**Arabidopsis thaliana 2-oxoglutarate dehydrogenase, E1 subunit-like protein (At3g55410) [AT3G55410]**

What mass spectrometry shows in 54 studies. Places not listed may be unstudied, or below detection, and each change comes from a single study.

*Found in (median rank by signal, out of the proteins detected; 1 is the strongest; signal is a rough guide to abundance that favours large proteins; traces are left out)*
root; #280 of 6600 (3 studies, 170 to 540)
mature pollen; #360 of 3700 (1 study)
leaf epidermis (Arabidopsis thaliana with Fusarium graminearum); #370 of 3600 (1 study)
cultured cells; #460 of 4700 (2 studies, 300 to 630)
whole plant; #490 of 4600 (5 studies, 310 to 3000)
embryo; #340 of 1900 (1 study)
shoot; #480 of 3700 (3 studies, 260 to 910)
leaf epidermis; #550 of 3700 (1 study)
leaf; #480 of 2600 (11 studies, middle half 340 to 680)
seedling; #620 of 4000 (15 studies, middle half 430 to 810)
rosette; #470 of 2000 (2 studies, 410 to 520)
leaf trichomes; #440 of 940 (1 study)
seedling (Arabidopsis thaliana with Actinacidiphila cocklensis); #820 of 2400 (1 study)
seedling (Arabidopsis thaliana with Actinacidiphila bryophytorum); #860 of 2400 (1 study)
seed; #2800 of 7800 (1 study)

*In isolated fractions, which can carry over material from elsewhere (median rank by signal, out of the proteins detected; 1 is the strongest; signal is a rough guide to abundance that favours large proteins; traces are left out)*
leaf, ammonium sulfate fraction; #120 of 1300 (1 study)
cell suspension culture, soluble fraction; #320 of 6000 (1 study)
inflorescence, nuclei-enriched extract; #390 of 3200 (1 study)
leaf, thylakoid membranes; #240 of 1100 (1 study)
cotyledon, soluble fraction; #320 of 1800 (1 study)
hypocotyl, cytosol; #410 of 2900 (1 study)
cultured cells, clathrin-coated vesicles; #540 of 3400 (1 study)
leaf, membranes; #600 of 2600 (1 study)
root, plasma membrane; #1100 of 4800 (1 study)
seed, polysomes; #1500 of 5300 (1 study)

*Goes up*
low phosphate with jasmonic acid vs control medium — chromatin-enriched fraction of 5-day-old etiolated Arabidopsis thaliana Col-0 seedling shoots — 5.5× (n=3)
jasmonic acid vs control medium — chromatin-enriched fraction of 5-day-old etiolated Arabidopsis thaliana al6 mutant seedling shoots — 5.5× (n=3)
iron deficiency vs control — rosette leaves of hydroponically grown Arabidopsis thaliana Col-0 plants — 1.6× (n=4)

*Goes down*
Cvi-0 vs Col-0, imbibed seeds, monosomal fraction — seeds of Arabidopsis thaliana accession Cvi-0 vs seeds of Arabidopsis thaliana accession Col-0 — 3.3× (n=3)
Cvi-0 vs Col-0, imbibed seeds, polysomal fraction — seeds of Arabidopsis thaliana accession Cvi-0 vs seeds of Arabidopsis thaliana accession Col-0 — 4.1× (n=3)

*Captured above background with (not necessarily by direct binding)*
Turbo-FMT pull-down vs Turbo-YFP pull-down — streptavidin pull-downs of biotinylated proteins from Arabidopsis thaliana seedlings — 17× (n=2)